**ERBB2 – Receptor protein-tyrosine kinase, Sus scrofa [F1RWM5]**

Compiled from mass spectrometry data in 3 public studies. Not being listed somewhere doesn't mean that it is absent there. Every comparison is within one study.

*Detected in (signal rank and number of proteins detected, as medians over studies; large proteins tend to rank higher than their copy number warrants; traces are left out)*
* pancreatic ductal organoids | no. 2900 of 8300 (1 study)
* pancreas | no. 4000 of 6900 (1 study)
* anterior pituitary cells | no. 4100 of 6400 (1 study)